## Destrin (DSTN), Bos taurus [Q5E9D5]

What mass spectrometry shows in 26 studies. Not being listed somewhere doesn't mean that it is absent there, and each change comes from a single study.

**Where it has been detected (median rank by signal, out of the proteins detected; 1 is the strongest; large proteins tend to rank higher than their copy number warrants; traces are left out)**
oocytes — #58 of 700 (2 studies, 42 to 73)
endometrial epithelial cells — #120 of 1700 (1 study)
granulosa cells — #260 of 4100 (1 study)
embryo — #250 of 1700 (1 study)
submandibular gland — #370 of 3100 (1 study)
8-12 cell embryo — #270 of 1600 (1 study)
4-6 cell embryo — #350 of 1600 (1 study)
blastocyst — #430 of 2200 (2 studies, 260 to 600)
rumen epithelium — #510 of 3000 (1 study)
corpus luteum — #400 of 1700 (1 study)
kidney — #720 of 5200 (1 study)
vitreous humor — #360 of 1200 (1 study)
cerebral cortex — #430 of 1200 (1 study)
cumulus cells — #660 of 2100 (1 study)
soft palate epithelial cells (Bos taurus with Foot-and-mouth disease virus) — #730 of 2400 (1 study)
anterior pituitary — #920 of 3800 (1 study)
arcuate nucleus — #1200 of 4300 (1 study)
sperm — #840 of 1700 (3 studies, 540 to 1000)
MDBK cells — #1600 of 3100 (1 study)
MDBK cells (Bos taurus with Caprine alphaherpesvirus 1) — #1600 of 3100 (1 study)
myoblasts — #2100 of 4800 (1 study)
testis — #2000 of 4400 (1 study)

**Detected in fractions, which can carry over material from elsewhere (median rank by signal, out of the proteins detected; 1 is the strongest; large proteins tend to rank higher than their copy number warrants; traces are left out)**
lens cortex, soluble fraction — #60 of 710 (1 study)
lens cortex, insoluble fraction — #140 of 1200 (1 study)
oviduct, decellularized extracellular matrix — #280 of 2500 (1 study)
ovarian medulla, decellularized extracellular matrix — #280 of 2200 (1 study)
uterine fluid, extracellular vesicles — #370 of 2100 (1 study)
ovarian cortex, decellularized extracellular matrix — #380 of 1900 (1 study)

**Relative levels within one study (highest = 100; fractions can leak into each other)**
ovarian medulla decellularized extracellular matrix 100, oviduct decellularized extracellular matrix 94, ovarian cortex decellularized extracellular matrix 59, endometrium decellularized extracellular matrix 27

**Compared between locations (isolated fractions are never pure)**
Bos taurus decellularized extracellular matrix | endometrium vs oviduct | 3.4x lower (n=10)
Bos taurus decellularized extracellular matrix | ovarian cortex vs ovarian medulla | 1.7x lower (n=10)